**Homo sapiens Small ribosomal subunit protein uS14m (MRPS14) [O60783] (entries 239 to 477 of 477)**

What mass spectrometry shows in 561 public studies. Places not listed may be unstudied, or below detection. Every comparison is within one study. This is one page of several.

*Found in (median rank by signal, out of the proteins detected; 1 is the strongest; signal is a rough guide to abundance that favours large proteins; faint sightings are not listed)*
* neural progenitor cells — no. 3800 of 7300 (3 studies, 3400 to 4100)
* HEK293A cells — no. 3000 of 4400 (1 study)
* breast tumor — no. 3400 of 5700 (2 studies, 2700 to 4000)
* MDA-MB-468 cells — no. 4200 of 8800 (2 studies, 3700 to 4600)
* H9 embryonic stem cells — no. 3000 of 4600 (1 study)
* SW1463 cells — no. 4200 of 8600 (1 study)
* RD cells — no. 4000 of 7700 (2 studies, 3200 to 4700)
* SW620 cells — no. 3700 of 6800 (3 studies, 3100 to 5300)
* trophectoderm-like cells — no. 4200 of 8600 (1 study)
* bone marrow mesenchymal stromal cells — no. 3400 of 5800 (1 study)
* Huh7 cells (Homo sapiens with MERS coronavirus) — no. 3700 of 6900 (1 study)
* glioblastoma cells — no. 3700 of 6800 (4 studies, 2500 to 4800)
* PLB-985 cells — no. 3500 of 5900 (1 study)
* monocyte-derived macrophages — no. 3600 of 6300 (2 studies, 3500 to 3700)
* SK-OV-3 cells — no. 3200 of 4800 (1 study)
* Caco-2 cells (Homo sapiens with Severe acute respiratory syndrome coronavirus 2) — no. 3100 of 4700 (2 studies, 2900 to 3400)
* cholangiocytes — no. 3900 of 7500 (1 study)
* HEK293 Flp-In cells — no. 4200 of 8400 (1 study)
* naive pluripotent stem cells — no. 3000 of 4300 (1 study)
* valve interstitial cells — no. 4000 of 7600 (1 study)
* A1847 cells — no. 3000 of 4400 (1 study)
* GAMG cells — no. 3800 of 7000 (2 studies, 3500 to 4200)
* HPAF-II cells — no. 3200 of 4900 (1 study)
* MV4-11 cells — no. 3600 of 6000 (3 studies, 2400 to 3800)
* HPNE cells — no. 3200 of 4900 (1 study)
* intestinal epithelial cell monolayers — no. 3400 of 5500 (1 study)
* colorectal adenoma — no. 3300 of 5200 (2 studies, 3300 to 3400)
* RCC4 cells — no. 3700 of 6300 (1 study)
* gastric cancer cell lines — no. 4000 of 7500 (1 study)
* LNCaP cells — no. 3800 of 6600 (3 studies, 1500 to 4100)
* KM12L4a cells — no. 3500 of 5600 (1 study)
* VCaP cells — no. 4000 of 7100 (1 study)
* dermal lymphatic endothelial cells — no. 3200 of 4600 (1 study)
* skin tumor — no. 3800 of 6500 (1 study)
* iPSC-derived macrophages — no. 3500 of 5300 (3 studies, 2200 to 4600)
* RPE1 cells — no. 3400 of 5100 (2 studies, 3000 to 3800)
* OECM-1 cells — no. 3900 of 6700 (1 study)
* JeKo-1 cells — no. 3600 of 5500 (1 study)
* A549 cells (Homo sapiens with Human adenovirus C serotype 5) — no. 3600 of 5600 (1 study)
* peripheral blood leukemia cells — no. 3600 of 5500 (1 study)
* colon goblet cells — no. 4000 of 6800 (1 study)
* Ewing sarcoma xenograft tumors (Homo sapiens with Mus musculus) — no. 3600 of 5600 (1 study)
* Calu-3 cells — no. 4200 of 7400 (2 studies, 3500 to 4800)
* cortical organoids — no. 3800 of 6100 (1 study)
* SD-1 cells — no. 3600 of 5700 (1 study)
* cancer-associated fibroblasts — no. 4000 of 6700 (2 studies, 3800 to 4100)
* MIA PaCa-2 cells — no. 3600 of 5600 (4 studies, 3300 to 4600)
* T-ALL cells — no. 4200 of 7500 (1 study)
* proximal tubular epithelial cells — no. 3900 of 6400 (1 study)
* medulloblastoma — no. 4400 of 8200 (1 study)
* stem cell-derived cerebral organoids — no. 3600 of 5600 (1 study)
* medulloblastoma tumor — no. 4500 of 8300 (1 study)
* LGG275 astrocytoma cells — no. 3600 of 5300 (1 study)
* SW480 cells — no. 4400 of 7900 (5 studies, 1600 to 5500)
* head and neck squamous cell carcinoma tumor — no. 4700 of 9200 (1 study)
* A549 cells (Homo sapiens with Severe acute respiratory syndrome coronavirus 2) — no. 3800 of 6000 (2 studies, 2700 to 4900)
* peripheral blood AML blasts — no. 3700 of 5500 (1 study)
* SaOS-2 cells — no. 4100 of 7000 (1 study)
* Huh7 cells (Homo sapiens with Severe acute respiratory syndrome coronavirus 2) — no. 3800 of 5900 (2 studies, 2800 to 4900)
* SET-2 cells — no. 3800 of 5900 (1 study)
* TEX cells — no. 4100 of 6800 (1 study)
* A549-hACE2 cells (Homo sapiens with Severe acute respiratory syndrome coronavirus 2) — no. 4100 of 6700 (1 study)
* EOL-1 cells — no. 3900 of 5900 (1 study)
* CD34+ hematopoietic stem/progenitor cells — no. 4200 of 7000 (1 study)
* iPSC-derived cardiac cells — no. 4200 of 6800 (1 study)
* colon organoids — no. 4400 of 7500 (1 study)
* SK-N-BE(2) cells — no. 4100 of 6600 (2 studies, 3100 to 5200)
* low-grade serous ovarian carcinoma cell lines — no. 3800 of 5500 (1 study)
* SEM cells — no. 4700 of 8100 (1 study)
* A549-hACE2 cells — no. 4200 of 6700 (1 study)
* colorectal cancer organoids — no. 4100 of 6200 (1 study)
* SKM-1 cells — no. 4000 of 6000 (1 study)
* liver metastasis — no. 4400 of 7000 (1 study)
* HEL92.1.7 cells — no. 4000 of 5800 (1 study)
* DAOY cells — no. 4400 of 7000 (1 study)
* PL-21 cells — no. 4000 of 5700 (1 study)
* MOLT-4 cells — no. 4100 of 6100 (1 study)
* pancreas — no. 4100 of 6200 (1 study)
* H441 cells — no. 4700 of 7700 (2 studies, 4300 to 5000)
* U-937 cells — no. 4000 of 5800 (1 study)
* exocrine pancreas parenchyma — no. 4100 of 5900 (1 study)
* choroid plexus organoids — no. 4200 of 6300 (1 study)
* GP2d cells — no. 4400 of 6700 (1 study)
* renal proximal tubular epithelial cells (Homo sapiens with BK polyomavirus) — no. 4300 of 6400 (1 study)
* LS1034 cells — no. 4700 of 7900 (1 study)
* liver spheroids — no. 4100 of 5900 (1 study)
* renal proximal tubular epithelial cells — no. 4300 of 6400 (1 study)
* pancreatic neuroendocrine neoplasm — no. 4500 of 7000 (1 study)
* lung tumor — no. 4500 of 6800 (2 studies, 4300 to 4700)
* SNU-423 cells — no. 4500 of 6600 (1 study)
* Ishikawa cells — no. 4500 of 6800 (1 study)
* MEL202 R625G-DEG cells — no. 4900 of 7900 (1 study)
* cerebral organoids — no. 4800 of 7500 (3 studies, 3700 to 5100)
* HUVEC — no. 5300 of 8900 (2 studies, 4800 to 5700)
* TIG-3 cells — no. 4600 of 6700 (1 study)
* iPSC-derived midbrain progenitor cells — no. 4600 of 6700 (1 study)
* 293T cells — no. 4900 of 7600 (1 study)
* ovarian tumor — no. 4900 of 7300 (3 studies, 4100 to 5500)
* 293T cells (Homo sapiens with Severe acute respiratory syndrome coronavirus 2) — no. 5000 of 7600 (1 study)
* pancreatic islets — no. 4800 of 6900 (1 study)
* placenta barrier model — no. 5000 of 7200 (1 study)
* BT-549 cells — no. 5100 of 7500 (1 study)
* lung endothelial cells — no. 5500 of 8500 (1 study)
* ARPE-19 cells — no. 5400 of 8300 (1 study)
* cardiac endothelial cells — no. 5500 of 8400 (1 study)
* lung — no. 6000 of 9800 (2 studies, 4400 to 7500)
* aortic endothelial cells — no. 5600 of 8600 (1 study)
* kidney endothelial cells — no. 5600 of 8500 (1 study)
* brain endothelial cells — no. 5600 of 8500 (1 study)
* iPSC-derived dopaminergic neurons — no. 5800 of 8800 (1 study)
* prefrontal cortex — no. 5700 of 8500 (1 study)
* liver endothelial cells — no. 5700 of 8400 (1 study)
* NALM-6 cells — no. 5600 of 8100 (1 study)
* embryoid bodies — no. 6200 of 9500 (1 study)
* colorectal tumor — no. 6400 of 10000 (1 study)
* kidney tubular epithelial cells — no. 6300 of 9200 (1 study)

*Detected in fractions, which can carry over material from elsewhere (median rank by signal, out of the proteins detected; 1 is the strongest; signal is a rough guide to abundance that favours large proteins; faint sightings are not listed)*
* HEK293T cells, mitoribosomes — no. 110 of 580 (1 study)
* HCT116 cells, mitochondria — no. 200 of 1000 (1 study)
* U2OS cells, mitochondria-enriched membranes — no. 440 of 3900 (1 study)
* HEK293T cells, mitochondria — no. 380 of 2800 (3 studies, 290 to 490)
* MDA-MB-231 cells, membranes — no. 580 of 4300 (1 study)
* U2OS cells, mitochondrial membranes — no. 530 of 3600 (1 study)
* mammary epithelial cells, ribosomes — no. 260 of 880 (1 study)
* K562 cells, mitochondria soluble fraction — no. 500 of 2200 (1 study)
* HAP1 cells, mitochondria — no. 590 of 2700 (1 study)
* HEK293F cells, microsomes — no. 720 of 3500 (1 study)
* HEK293 cells, mitochondria — no. 960 of 5200 (4 studies, 290 to 1100)
* IMR-90 cells, insoluble fraction — no. 1500 of 7300 (1 study)
* SK-N-AS cells, plasma membrane — no. 1200 of 4400 (1 study)

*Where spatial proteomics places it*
* mitochondrion — U2OS cells, Flp-In 293 cells, MRC-5 cells, fibroblasts, HFFF2 cells, liver, HEK293 cells, SGBS adipocytes, THP-1 cells, iNeurons, A549 cells

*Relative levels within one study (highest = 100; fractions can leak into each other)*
* HL-60 cells 100, KG-1 cells 94, OCI-AML5 cells 87, ME-1 cells 86, down to UT-7 cells 29
* KYSE-270 cells 100, TT cells 33, COR-L24 cells 28, SU.86.86 cells 26
* pelvis 100, vertebra 38, skull 36
* white adipose tissue 100, stromal vascular fraction 70, adipocytes 41
* HepG2 cells 100, SNU-182 cells 83, SNU-387 cells 75, PH5CH hepatocytes 74, down to Hep3B cells 32
* MCF7 cells 100, K562 cells 99, BLM cells 90, Jurkat cells 82, down to NCI-H1975 cells 48
* HepG2 cells 100, PH5CM-LTb1 cells 91, PH5CH-LTm cells 90, SNU-182 cells 82, down to Hep3B cells 32
* fractions of MDA-MB-231 cells: motile vesicles 100, blebbisomes 58, large extracellular vesicles 34, small extracellular vesicles 7

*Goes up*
* primary B cells isolated from human peripheral blood and cultured; EBV infection (4 days) vs uninfected: 1.8x (n=3)
* primary B cells isolated from human peripheral blood and cultured; EBV infection (7 days) vs uninfected: 2x (n=3)
* primary B cells isolated from human peripheral blood and cultured; EBV infection (14 days) vs uninfected: 1.8x (n=3)
* primary B cells isolated from human peripheral blood and cultured; EBV infection (28 days) vs uninfected: 1.8x (n=3)
* human bone marrow-derived mesenchymal stromal cells expanded in culture; adipogenic differentiation (14 days) vs undifferentiated: 2.7x (n=5)
* surgically resected breast tissue from patients with triple-negative breast cancer; triple-negative breast tumor vs matched adjacent non-tumor tissue: 1.7x (n=9)
* adipocytes differentiated in culture from stromal vascular fraction cells of human subcutaneous adipose tissue; rosiglitazone vs solvent control: 2.5x (n=7)
* human HEK293 cells; MFN2-FLAG re-expression vs MFN2 knockout: 1.7x (n=5)
* human HMC3 microglial cells; narciclasine (24 h) vs DMSO: 1.7x (n=3)
* human HMC3 microglial cells; Torin2 (24 h) vs DMSO: 1.5x (n=3)
* human HT-29 colorectal adenocarcinoma cells; 25 µM mitragynine (24 h) vs DMSO vehicle: 1.8x (n=5)
* human HT-29 colorectal adenocarcinoma cells; 50 µM mitragynine (24 h) vs DMSO vehicle: 2.1x (n=5)
* human Huh7 hepatoma cells; MERS-CoV infection (24 h) vs mock: 1.4x (n=3)
* NP-40-insoluble fraction of human IMR90 lung fibroblasts; replicative senescent vs proliferative: 1.5x (n=4)
* human induced pluripotent stem cells 201B7 vs human dermal fibroblasts HDF1388 in culture; iPSC 201B7 vs parental dermal fibroblasts: 2.2x (n=3)
* human KOLF2.1J iPSCs differentiated into neurons in culture; day 10 of neuronal differentiation vs undifferentiated iPSCs: 1.7x (n=5)
* human Ff-I01 iPSCs differentiated into hepatocyte-like cells in 2D culture; day 13 of differentiation vs day 0 iPSCs: 1.5x (n=3)
* human Ff-I01 iPSCs differentiated into hepatocyte-like cells in 2D culture; day 17 of differentiation vs day 0 iPSCs: 1.9x (n=2)
* human K562 cells with SNORD127 gene inactivated; PMA vs untreated, in SNORD127-inactivated cells: 1.8x (n=3)
* human K562 cells with SNORD98 gene inactivated; PMA vs untreated, in SNORD98-inactivated cells: 2x (n=4)
* human K562 cells with SNORD91A gene inactivated; PMA vs untreated, in SNORD91A-inactivated cells: 1.7x (n=4)
* immortalized human KM155C25 skeletal muscle satellite cells; differentiation day 4 (96 h) vs proliferating myoblasts (day -1): 1.4x (n=3)
* liver tissue from patients with hepatocellular carcinoma; hepatocellular carcinoma tumor vs adjacent non-tumor tissue: 2.5x (n=124)
* immune cell-depleted cell pellets (tumor, hepatocyte and stromal cells) from liver tissue of patients with hepatocellular carcinoma; hepatocellular carcinoma tumor vs adjacent non-tumorous liver: 2.2x (n=29)
* human LNCaP prostate cancer cells vs human RWPE-1 benign prostate epithelial cells; LNCaP prostate cancer cells vs benign RWPE-1 cells, both in MEM: 1.8x (n=3)
* lung tissue of non-small cell lung cancer patients; lung tumor vs normal tumor-adjacent tissue: 1.6x (n=25)
* human MDA-MB-231 breast cancer cells; palbociclib (7 days) vs DMSO, in serum-containing medium: 1.4x (n=2)
* human MDA-MB-231 breast cancer cells; palbociclib (7 days) vs DMSO, serum-free medium for the last 24 h: 1.5x (n=3)
* WHO grade I meningioma tumour tissue from patients; formalin-fixed paraffin-embedded vs fresh frozen preservation: 2.4x (n=8)
* human MM.1S multiple myeloma cells; E14 (1 µM, 18 h) vs DMSO: 1.6x (n=4)
* primary human myotubes differentiated in culture from skeletal muscle myoblasts in serum-free medium; IGF1 supplementation vs none, day 5 of differentiation: 1.5x (n=4)
* primary human myotubes differentiated in culture from skeletal muscle myoblasts in serum-free medium; IGF1 supplementation vs none, day 7 of differentiation: 1.9x (n=4)
* primary human myotubes differentiated in culture from skeletal muscle myoblasts in serum-free medium; IGF1 supplementation vs none, day 9 of differentiation: 2x (n=4)
* primary human myotubes differentiated in culture from skeletal muscle myoblasts in serum-free medium; IGF1 supplementation vs none, day 10 of differentiation: 1.7x (n=4)
* primary human myotubes differentiated in culture from skeletal muscle myoblasts in serum-free medium; day 10 vs day 1 of differentiation, with IGF1: 1.5x (n=4)
* human SH-SY5Y neuroblastoma cells; differentiation for 10 days vs undifferentiated, wild type: 1.6x (n=3)
* vastus lateralis skeletal muscle of adult women; long-term endurance training vs untrained, in women: 1.4x (n=8)
* PMA-differentiated human THP-1 macrophages; MVA infection (12 h) vs mock-infected (12 h): 1.3x (n=2)
* PMA-differentiated human THP-1 macrophages; MVA infection with cytosine arabinoside (12 h) vs mock-infected (12 h): 1.3x (n=2)
* human WaGa Merkel cell carcinoma cells; TA shRNA knockdown vs no knockdown, both with doxycycline for 9 days: 1.6x (n=3)

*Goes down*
* human 22Rv1 prostate cancer cells; PeS-9 (4 µM, 48 h) vs DMSO vehicle: 1.7x (n=3)
* differentiated polarized monolayers of human ARPE-19 cells; LPS (24 h) vs untreated: 2.2x (n=3)
* human BT-549 breast cancer cells vs human MCF-10A breast epithelial cells; BT-549 triple-negative breast cancer cells vs non-tumorigenic MCF-10A cells: 5.2x (n=9)
* human BxPC-3 pancreatic ductal adenocarcinoma cells; RS-35d (20 µM, 24 h) vs DMSO vehicle: 4.7x (n=3)
* cultured human cancer cells; IMT1 (24 h) vs untreated: 2.6x (n=5)
* cultured human cancer cells; IMT1 (48 h) vs untreated: 2.5x (n=5)
* cultured human cancer cells; IMT1 (96 h) vs untreated: 4.6x (n=5)
* engineered cardiac microtissues from human embryonic stem cell-derived cardiomyocytes and fibroblasts; hESC-macrophage engraftment vs no macrophages, day 3: 1.5x (n=7)
* human DU145 prostate cancer cells; GC7 vs untreated: quantified only in DU145 control (n=3)
* human HEK293 cells; MRPS27 knockout vs wild type: quantified only in wild-type (n=4)
* mitochondria isolated from human HEK293 cells; GTPBP8 knockout vs wild type: 2.7x (n=3)
* human HEK293 cells; MFN2 knockout vs wild type: 1.8x (n=5)
* human HEK293 cells; COX6B1 knockout vs wild type: 2.1x (n=3)
* human HEK293 cells; ATP5F1B knockout vs wild type: 2.1x (n=3)
* human HEK cells with inducible His-tagged AFG3L2; doxycycline-induced AFG3L2 E408Q vs uninduced (DMSO): 1.7x (n=5)
* human HEK cells with inducible His-tagged SPG7; doxycycline-induced SPG7 E409Q vs uninduced (DMSO): 3.1x (n=5)
* human imBMEP-A immortalized bone marrow erythroid progenitor cells; day 7 vs day 0 of differentiation: 1.8x (n=8)
* intestinal biopsies (ileum or colon) from newly diagnosed, treatment-naive patients and healthy controls; Crohn's disease vs healthy control: 2.4x (n=67)
* lysosomes isolated by Lyso-IP from human K562 CRISPRi cells (total lysosomal extract); MYLIP knockdown vs non-targeting control: 1.3x (n=3)
* lysosomes isolated by Lyso-IP from human K562 CRISPRi cells (total lysosomal extract); ATP6V1E1 knockdown vs non-targeting control: 1.5x (n=3)
* membrane proteins from human lung adenocarcinoma cell lines; CL1-5 cell line vs CL1-0 cell line: 1.7x (n=3)
* human MDA-MB-231 triple-negative breast cancer cells; TR-57 (150 nM, 48 h) vs DMSO vehicle: 3.8x (n=11)
* human MDA-MB-231 breast cancer cells vs human MCF-10A breast epithelial cells; MDA-MB-231 triple-negative breast cancer cells vs non-tumorigenic MCF-10A cells: 4.7x (n=9)
* human MDA-MB-231 triple-negative breast cancer cells; radioresistant vs parental (radiosensitive): 2x (n=3)
* human MOLM-14 acute myeloid leukemia cells; 100 nM crenolanib vs DMSO control: 1.3x (n=3)
* 3D neural stem cell spheroids derived from human SBAD2 iPSCs by neural induction vs human SBAD2 induced pluripotent stem cells; day 21 neural stem cells vs day 0 iPSCs: quantified only in hiPSC D0 (n=5)
* human ReNcell neural stem cells differentiated into neurons; day 18 vs day 0 of neuronal induction, 2D culture: 1.6x (n=2)
* human ReNcell neural stem cells differentiated into neurons; day 8 vs day 0 of neuronal induction, 3D culture: 1.4x (n=2)
* human ReNcell neural stem cells differentiated into neurons; day 18 vs day 0 of neuronal induction, 3D culture: 2.1x (n=2)
* in vitro differentiated human SGBS adipocytes; 10 µM TBBPA vs DMSO (8 days): 2.2x (n=4)

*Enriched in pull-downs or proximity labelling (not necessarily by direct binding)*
* GFP pull-downs from chromatin-enriched fractions of human cells; GFP-ELOF1 pull-down vs GFP alone, after UV: 6.1x (n=4)
* GFP pull-downs from chromatin-enriched fractions of human cells; mutant GFP-ELOF1 pull-down vs GFP alone, after UV: 6.7x (n=4)
* streptavidin pull-downs of biotinylated proteins from human cells expressing TurboID constructs; TurboID-KCNK3 pull-down vs YFP or empty-vector control: quantified only in TurboID-KCNK3 (n=4)
* streptavidin pull-downs from human cells expressing miniTurbo-OPTN-GFP; biotin labeling vs no biotin, both after bafilomycin A1 pretreatment: 10x (n=4)
* anti-RING1B pull-downs from human fibroblasts vs anti-IgG pull-downs from human fibroblasts; RING1B pull-down vs IgG control, cycling cells: quantified only in Cycling RING1B (n=3)
* anti-RING1B pull-downs from human fibroblasts vs anti-IgG pull-downs from human fibroblasts; RING1B pull-down vs IgG control, quiescent cells: quantified only in Quiescent RING1B (n=3)
* biotinylated RNA oligonucleotide pull-downs from nuclear extract of human HEK293 cells; PTBP1 decoy oligonucleotide pull-down vs scrambled oligonucleotide pull-down: 8.7x (n=3)
* GFP-Trap pull-downs from nuclear-enriched extracts of human HEK293 Flp-In T-REx cells; eGFP-FAN1 pull-down vs parental cells without GFP-FAN1: quantified only in eGFP-FAN1 bait (n=4)
* pull-downs with recombinant AMP-Rlig1 from lysates of human HEK293 Rlig1-knockout cells vs pull-downs with beads alone from lysates of human HEK293 Rlig1-knockout cells; AMP-Rlig1 pull-down vs bead control, unstressed cells: 6.8x (n=3)
* pull-downs with recombinant K57A-Rlig1 from lysates of human HEK293 Rlig1-knockout cells vs pull-downs with beads alone from lysates of human HEK293 Rlig1-knockout cells; K57A-Rlig1 pull-down vs bead control, unstressed cells: 4.6x (n=3)
* streptavidin pull-downs from human HEK293 T-REx cells with doxycycline-inducible V5-TurboID fusions; MEK1-TurboID vs GFP-TurboID control, both with doxycycline and biotin: 2.5x (n=3)
* streptavidin pull-downs of biotinylated proteins from human HEK293 Flp-In cells expressing TurboID-RNF10 vs streptavidin pull-downs of biotinylated proteins from human HEK293 Flp-In cells expressing TurboID-eGFP; TurboID-RNF10 (24 h) pull-down vs TurboID-eGFP (6 h induction) pull-down: 5.1x (n=3)
* antibody-guided proximity-labeling pull-downs from human HEK293T cells; anti-SSBP1 antibody vs control IgG: quantified only in SSBP1 antibody (n=3)
* Strep-Tactin pull-downs from human HEK293T cell lysate; H1.2 pull-down vs empty beads: 36x (n=3)
* Strep/FLAG-tag pull-downs from human HEK293T cells; LCA5 pull-down vs RAF1 control pull-down, in TTC30B knockout cells: 2.3x (n=4)
* Strep/FLAG-tag pull-downs from human HEK293T cells; LCA5 pull-down vs RAF1 control pull-down, in TTC30A/B double knockout cells: 3.8x (n=4)
* anti-FLAG pull-downs from human HEK293T cells; Flag-YTHDC1 pull-down vs empty vector pull-down: 3.9x (n=3)
* lysates of interferon-treated, differentiated HBV-replicating HepG2H1.3 cells, pulled down with streptavidin beads; single-stranded DNA oligomer 033 pull-down vs beads only: 2.5x (n=4)
* anti-FLAG pull-downs from human HKE3 cells; FLAG-AXL pull-down vs empty vector pull-down: 2.2x (n=6)
* anti-His magnetic bead pull-downs from lysates of human Huh7 cells; His-VHHp62 pull-down vs beads without VHHp62: quantified only in WT VHHp62 (n=3)
* anti-HA pull-downs from human Huh7.5 hepatoma cells; HA-tagged IGF2BP2 pull-down vs empty-vector control pull-down, mock-infected: quantified only in IGF2BP2 mock (n=5)
* anti-HA pull-downs from human Huh7.5 hepatoma cells; HA-tagged IGF2BP2 pull-down vs empty-vector control pull-down, Zika virus-infected: quantified only in IGF2BP2 ZIKV (n=5)
* anti-FLAG pull-downs from nuclear extract of human induced pluripotent stem cells; MBD3-3xFLAG pull-down vs untagged control pull-down: quantified only in MBD3-FLAG (n=3)
* anti-HA pull-downs of the chromatin fraction from human U2OS SPT6-AID cells; HA-RPB3 pull-down vs untagged control pull-down: quantified only in HA-RPB3 control (n=3)

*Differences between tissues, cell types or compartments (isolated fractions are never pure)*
* Homo sapiens CD4+ T cells; membrane/organelle fraction vs cytosol, resting cells: 2.7x higher (n=3)
* Homo sapiens HEK293F cells; nuclear fraction vs cytoplasmic fraction: 2.6x higher (n=4)
* extracellular vesicles from human MDA-MB-231 breast cancer cells; MoVes vs small EVs: 14x higher (n=3)
* human neural stem cells; nucleus vs whole cell input: 1.9x lower (n=4)
* human neural stem cells; nucleus vs cytosol: 1.9x lower (n=4)
* Homo sapiens; skull vs pelvis: 2.4x lower (n=15)
* Homo sapiens; whole adipose tissue vs stromal vascular fraction: 1.5x higher (n=7)